Metabolites identified in roots of Sorghum bicolor accession PI56

Roots of the sorghum accession PI56 were sampled from plants inoculated with one of two arbuscular mycorrhizal fungi or grown without them, and analysed by reversed-phase LC-MS/MS. Names come from matching fragment spectra to libraries, so only compounds with good matches appear. Arbuscular mycorrhizal fungi live inside roots and supply phosphate and other nutrients in exchange for sugars and lipids.

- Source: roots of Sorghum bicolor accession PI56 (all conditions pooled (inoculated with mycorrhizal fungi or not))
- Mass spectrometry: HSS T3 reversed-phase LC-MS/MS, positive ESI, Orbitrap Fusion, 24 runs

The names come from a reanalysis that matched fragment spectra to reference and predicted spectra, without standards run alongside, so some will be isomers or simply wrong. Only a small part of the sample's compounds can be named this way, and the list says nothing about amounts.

| molecule | runs seen in |
| --- | --- |
| Pantothenic acid | 24/24 |
| Sinapic acid | 24/24 |
| Tryptophan | 24/24 |
| Tyrosine | 24/24 |
| Arginine | 23/24 |
| Guanine | 22/24 |
| N6-Succinyladenosine | 22/24 |
| Afzelechin | 20/24 |
| Feruloylputrescine | 19/24 |
| Isosakuranetin | 18/24 |
| Deoxymugineic acid | 17/24 |
| Isoschaftoside | 11/24 |
| N-Formylkynurenine | 11/24 |
| Jasmonic acid | 9/24 |
| Histidine | 6/24 |
| Syringic acid | 5/24 |
| Glu-Tyr | 3/24 |
| Trp-Phe | 3/24 |
| Asp-Phe | 2/24 |
| gamma-Glutamylglutamine | 2/24 |
| Lumichrome | 2/24 |

Phenylpropanoid and flavonoid products stand out, including sinapic acid, feruloylputrescine, the flavan-3-ol afzelechin and the flavanone isosakuranetin. The iron-chelating phytosiderophore deoxymugineic acid, typical of grass roots, is also identified.